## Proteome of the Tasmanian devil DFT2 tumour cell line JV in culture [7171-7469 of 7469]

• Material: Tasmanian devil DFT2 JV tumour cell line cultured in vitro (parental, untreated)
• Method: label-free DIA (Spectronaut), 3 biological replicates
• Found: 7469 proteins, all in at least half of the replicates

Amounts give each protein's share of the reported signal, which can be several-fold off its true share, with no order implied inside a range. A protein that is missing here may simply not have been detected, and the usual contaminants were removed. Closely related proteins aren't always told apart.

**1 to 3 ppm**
tRNA (uracil(54)-C(5))-methyltransferase (A0A7N4NNW7); Uncharacterized protein (A0A7N4NZT2); C2H2-type domain-containing protein (A0A7N4P0P1); Insulin-like growth factor II (A0A7N4PB31); tRNA-specific adenosine deaminase 2 (ADAT2); Adenylate cyclase type 3 (ADCY3); Adhesion G protein-coupled receptor A1 (ADGRA1); ADNP homeobox 2 (ADNP2); Alpha fetoprotein (AFP); Adenylate kinase isoenzyme 6 (AK6); A-kinase anchoring protein 7 (AKAP7); 5-aminolevulinate synthase (ALAS1); Fe2OG dioxygenase domain-containing protein (ALKBH2); Ankyrin repeat domain containing 11 (ANKRD11); ARID domain-containing protein (ARID5A); Alpha-tubulin N-acetyltransferase 1 (ATAT1); P-type Cu(+) transporter (ATP7A); Ataxin-7-like protein 3 (ATXN7L3); BTB domain and CNC homolog 1 (BACH1); BBX high mobility group box domain containing (BBX); Biogenesis of lysosome-related organelles complex 1 subunit 5 (BLOC1S5).
Aryl hydrocarbon receptor nuclear translocator like (BMAL1); receptor protein serine/threonine kinase (BMPR1A); BTB/POZ domain-containing protein 9 (BTBD9); C1q domain-containing protein (C1QTNF8); Chromosome 3 open reading frame 38 (C3orf38); C2orf72-like C-terminal domain-containing protein (C4H2orf72); Chromosome 9 open reading frame 85 (C9orf85); Calpain 15 (CAPN15); Caveolin-2 (CAV2); Coiled-coil domain containing 71 (CCDC71); Cyclin N-terminal domain-containing protein (CCNB3); Cyclin D2 (CCND2); Cyclin T2 (CCNT2); Cell division cycle associated 7 like (CDCA7L); Protein kinase domain-containing protein (CDK16); Centromere protein I (CENPI); Centrosomal protein 78 (CEP78); DAGKc domain-containing protein (CERK); Sulfotransferase (CHST2); Sulfotransferase (CHST3); Collagen type I alpha 1 chain (COL1A1).
Collectin-12 (COLEC12); Ceramide-1-phosphate transfer protein (CPTP); DCN1-like protein (DCUN1D4); receptor protein-tyrosine kinase (DDR1); Zinc finger protein 76 (DEF6); DEAH-box helicase 32 (putative) (DHX32); DM1 locus, WD repeat containing (DMWD); Uncharacterized protein (DPH7); Dipeptidyl peptidase like 10 (DPP10); Dual specificity phosphatase 22 (DUSP22); Dynein 2 intermediate chain 2 (DYNC2I2); E2F associated phosphoprotein (EAPP); EGF containing fibulin extracellular matrix protein 2 (EFEMP2); Essential meiotic structure-specific endonuclease 1 (EME1); Ectodermal-neural cortex 1 (ENC1); Ectonucleoside triphosphate diphosphohydrolase 7 (ENTPD7); Endosome-associated-trafficking regulator 1 (ENTR1); Erythrocyte membrane protein band 4.1 like 5 (EPB41L5); ERCC excision repair 6, chromatin remodeling factor (ERCC6); ERCC excision repair 8, CSA ubiquitin ligase complex subunit (ERCC8); non-specific serine/threonine protein kinase (ERN1).
Estrogen related receptor alpha (ESRRA); Ecotropic viral integration site 5 (EVI5); Fumarylacetoacetase (FAH); Family with sequence similarity 83 member H (FAM83H); FAST kinase domains 1 (FASTKD1); FAST kinase domains 3 (FASTKD3); F-box and WD repeat domain containing 8 (FBXW8); peptidylprolyl isomerase (FKBP1B); Vascular endothelial growth factor receptor 3 (FLT4); Fork-head domain-containing protein (FOXO3); Pyruvate kinase (G3VC30); Growth arrest specific 6 (GAS6); GATA zinc finger domain-containing protein 1 (GATAD1); Glycine C-acetyltransferase (GCAT); GTP cyclohydrolase 1 (GCH1); Flap endonuclease GEN chromatin organization modifier domain-containing protein (GEN1); Gap junction protein (GJA1); GLI family zinc finger 3 (GLI3); General transcription factor IIIC subunit 6 (GTF3C6); Heparin binding EGF like growth factor (HBEGF); HECT-type E3 ubiquitin transferase (HECW2).
DNA helicase B (HELB); HECT and RLD domain containing E3 ubiquitin protein ligase family member 1 (HERC1); Homocysteine inducible ER protein with ubiquitin like domain 1 (HERPUD1); HIG1 domain-containing protein (HIGD1A); Huntingtin interacting protein 1 related (HIP1R); 3-hydroxy-3-methylglutaryl coenzyme A reductase (HMGCR); Hyaluronan mediated motility receptor (HMMR); Little elongation complex subunit 1 (ICE1); Interferon related developmental regulator 1 (IFRD1); Intraflagellar transport 20 (IFT20); Intraflagellar transport 43 (IFT43); Protein IMPACT (IMPACT); Inhibitor of growth protein (ING1); Interleukin 1 receptor associated kinase 1 (IRAK1); Delta-like protein (JAG1); BTB domain-containing protein (KCTD7); [histone H3]-trimethyl-L-lysine(27) demethylase (KDM6B); Tankyrase 1-binding protein C-terminal domain-containing protein (KIAA1671); Kinesin-like protein (KIF3C); Kelch like family member 23 (KLHL23); Kelch like family member 24 (KLHL24).
Kelch like family member 26 (KLHL26); Keratin 19 (KRT19); L antigen family member 3 (LAGE3); Schwannomin interacting protein 1 C-terminal domain-containing protein (LOC100913944); RNA helicase (LOC100914020); AIG1-type G domain-containing protein (LOC100915272); Zinc finger protein 420-like (LOC100919053); Zinc finger protein 420-like (LOC100920026); Uncharacterized protein (LOC100920600); DUF4203 domain-containing protein (LOC100921186); Olfactory receptor (LOC100925589); C2H2-type domain-containing protein (LOC100925857); Zinc finger protein 2 homolog (LOC100928454); Zinc finger protein 445 (LOC100933293); Spermatogenesis associated 2 (LOC105749106); Methyl-CpG binding domain protein 1 (LOC105749301); Uncharacterized protein (LOC116422027); Leucine rich repeats and immunoglobulin like domains 2 (LRIG2); Leucine rich repeat containing 58 (LRRC58); Leucine rich repeat containing 75A (LRRC75A); LSM10, U7 small nuclear RNA associated (LSM10).
MAM domain containing 2 (MAMDC2); non-specific serine/threonine protein kinase (MARK4); Membrane bound transcription factor peptidase, site 1 (MBTPS1); TLDc domain-containing protein (MEAK7); Meis homeobox 1 (MEIS1); Mitochondrial calcium uptake family member 3 (MICU3); Melanocyte inducing transcription factor (MITF); Matrix metallopeptidase 19 (MMP19); Protein MMS22-like (MMS22L); PHD-type domain-containing protein (MTF2); Matrix remodeling associated 5 (MXRA5); Myosin heavy chain 8 (MYH8); Glutamine-dependent NAD(+) synthetase (NADSYN1); Neurobeachin like 2 (NBEAL2); CARD domain-containing protein (NOL3); Nuclear receptor subfamily 2 group C member 1 (NR2C1); Nuclear receptor binding SET domain protein 1 (NSD1); ditrans,polycis-polyprenyl diphosphate synthase [(2E,6E)-farnesyldiphosphate specific] (NUS1); Poly [ADP-ribose] polymerase (PARP16); Phosphodiesterase (PDE1B); PHD finger protein 1 (PHF1).
Progesterone immunomodulatory binding factor 1 (PIBF1); Phosphotyrosine interaction domain containing 1 (PID1); phosphatidylinositol-4,5-bisphosphate 3-kinase (PIK3CB); phosphatidylinositol-4,5-bisphosphate 3-kinase (PIK3CD); Phosphoinositide phospholipase C (PLCD3); Pleckstrin homology domain containing A3 (PLEKHA3); Plexin A3 (PLXNA3); Pancreatic progenitor cell differentiation and proliferation factor (PPDPF); protein kinase C (PRKD2); cGMP-dependent protein kinase (PRKG1); Paired related homeobox 1 (PRRX1); Glutamine and serine rich 1 (QSER1); Protein kinase domain-containing protein (RASGEF1C); RELT like 1 (RELL1); C2H2-type domain-containing protein (REST); Ring finger and WD repeat domain 3 (RFWD3); Regulator of G protein signaling 10 (RGS10); Inactive rhomboid protein (RHBDF2); Ras homolog family member Q (RHOQ); RING-type domain-containing protein (RLIM); Ring finger protein 34 (RNF34).
Rhotekin 2 (RTKN2); RUN and SH3 domain containing 2 (RUSC2); RWD domain containing 2B (RWDD2B); Suppressor of cancer cell invasion (SCAI); S-phase cyclin A associated protein in the ER (SCAPER); Signal peptide, CUB domain and EGF like domain containing 3 (SCUBE3); Serpin domain-containing protein (SERPINA6); Sirtuin 3 (SIRT3); Mitochondrial glycine transporter (SLC25A38); Transporter (SLC6A8); Sodium/hydrogen exchanger (SLC9A9); SET and MYND domain-containing protein 4 (SMYD4); Synaptosome associated protein 91 (SNAP91); Sortilin-related receptor (SORL1); Sosondowah ankyrin repeat domain family member C (SOWAHC); SRY-box transcription factor 13 (SOX13); Uncharacterized protein (SS18L1); ST8 alpha-N-acetyl-neuraminide alpha-2,8-sialyltransferase 5 (ST8SIA5); START domain-containing protein (STARD4); Stanniocalcin 2 (STC2); Serine/threonine kinase 16 (STK16).
Serine/threonine kinase 32B (STK32B); Syntaxin 11 (STX11); SPT20 homolog, SAGA complex component (SUPT20H); Syncoilin, intermediate filament protein (SYNC); Transcription initiation factor TFIID subunit 8 (TAF8); TBC1 domain family member 20 (TBC1D20); LisH domain-containing protein (TBL1X); T-complex 11 like 2 (TCP11L2); Tectonic domain-containing protein (TCTN3); Testis development related protein (TDRP); Tectonin beta-propeller repeat-containing protein 1 (TECPR1); Tousled like kinase 1 (TLK1); Talin rod domain containing 1 (TLNRD1); Transmembrane and coiled-coil domains 3 (TMCO3); Transmembrane protein 127 (TMEM127); Transmembrane protein 39B (TMEM39B); Transmembrane protein 61 (TMEM61); Transmembrane protein 94 (TMEM94); Translocase of outer mitochondrial membrane 40 like (TOMM40L); Cellular tumor antigen p53 (TP53); Trafficking protein particle complex subunit 6A (TRAPPC6A).
tRNA (adenine(58)-N(1))-methyltransferase (TRMT61B); Tetratricopeptide repeat domain 14 (TTC14); Uncharacterized protein (TTC33); Taxilin gamma (TXLNG); UBX domain protein 2B (UBXN2B); Netrin receptor UNC5 (UNC5B); Ubiquitin specific peptidase 12 (USP12); Ubiquitin carboxyl-terminal hydrolase 15 (USP32); WAS/WASL interacting protein family member 2 (WIPF2); non-specific serine/threonine protein kinase (WNK4); Probable splicing factor YJU2B (YJU2B); Zinc finger and BTB domain containing 38 (ZBTB38); Zinc finger and BTB domain containing 47 (ZBTB47); Palmitoyltransferase (ZDHHC13); Zinc finger protein 131 (ZNF131); Zinc finger protein 276 (ZNF276); Zinc finger and SCAN domain containing 2 (ZSCAN2).

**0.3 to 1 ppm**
LDL receptor related protein 8 (A0A7N4NSB6); Hormone-sensitive lipase N-terminal domain-containing protein (A0A7N4NY57); tRNA wybutosine-synthesizing protein 3 homolog (A0A7N4P173); Protein kinase domain-containing protein (A0A7N4PW48); Alpha-2A adrenergic receptor (ADRA2A); ArfGAP with RhoGAP domain, ankyrin repeat and PH domain 2 (ARAP2); Tower domain-containing protein (BRCA2); Bromodomain and WD repeat domain containing 3 (BRWD3); Chromosome 19 open reading frame 53 (C19orf53); Uncharacterized protein (C4H1orf21); C9orf72-SMCR8 complex subunit (C9orf72); Coiled-coil domain containing 85B (CCDC85B); Cadherin domain-containing protein (CDH3); DAB adaptor protein 1 (DAB1); tRNA-uridine aminocarboxypropyltransferase (DTWD1); Early growth response 2 (EGR2); DNA 3'-5' helicase (FBH1); F-box protein 21 (FBXO21); FYVE, RhoGEF and PH domain containing 3 (FGD3); Fukutin (FKTN); Forkhead box F1 (FOXF1); FRY microtubule binding protein (FRY); Follistatin like 3 (FSTL3); Uncharacterized protein (G3W738).
Glutathione peroxidase (GPX7); Gamma-secretase activating protein (GSAP); Interactor of little elongation complex ELL subunit 2 (ICE2); Gluconokinase (IDNK); Inositol 1,4,5-trisphosphate receptor type 1 (ITPR1); RAS like family 11 member A (LOC100913555); Alpha-amylase (LOC100917086); C2H2-type domain-containing protein (LOC100917562); Uncharacterized protein (LOC100929268); N-acetyltransferase domain-containing protein (LOC100935099); Zinc finger protein 420-like (LOC105749456); Uncharacterized protein (LOC105749671); G-protein coupled receptors family 1 profile domain-containing protein (LOC111720241); C2H2-type domain-containing protein (LOC111720302); Uncharacterized protein (LOC116422686); Lysyl oxidase homolog (LOXL4); Mitogen-activated protein kinase binding protein 1 (MAPKBP1); Membrane associated ring-CH-type finger 7 (MARCHF7); BHLH domain-containing protein (MLX); MAS related GPR family member F (MRGPRF); NOP2/Sun RNA methyltransferase 6 (NSUN6); 5'-nucleotidase domain containing 2 (NT5DC2); Outer dense fiber of sperm tails 2 like (ODF2L); PDZ and LIM domain 2 (PDLIM2).
RCC1 domain containing 1 (RCCD1); Sulfate transporter (SLC26A2); Solute carrier family 35 member E3 (SLC35E3); Methylcytosine dioxygenase TET (TET2); Transmembrane and coiled-coil domains 4 (TMCO4); Transmembrane protein 200A (TMEM200A); TNF receptor superfamily member 21 (TNFRSF21); Tumor necrosis factor ligand superfamily member (TNFSF10); Transcriptional repressor GATA binding 1 (TRPS1); Uncoupling protein 2 (UCP2); non-specific serine/threonine protein kinase (ULK2); WW and C2 domain containing 2 (WWC2); Zinc finger and BTB domain containing 11 (ZBTB11); Zinc finger protein 3 (ZNF3); Zinc finger protein 629 (ZNF629); Zinc finger protein 746 (ZNF746); Zinc finger protein 865 (ZNF865); HIT-type domain-containing protein (ZNHIT6).

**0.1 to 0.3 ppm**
Dynein axonemal heavy chain 11 (DNAH11); E4F transcription factor 1 (E4F1); Family with sequence similarity 133 member B (FAM133B); Single-pass membrane protein with coiled-coil domains 3 (SMCO3); Palmitoyltransferase (ZDHHC8); Zinc finger protein 219 (ZNF219).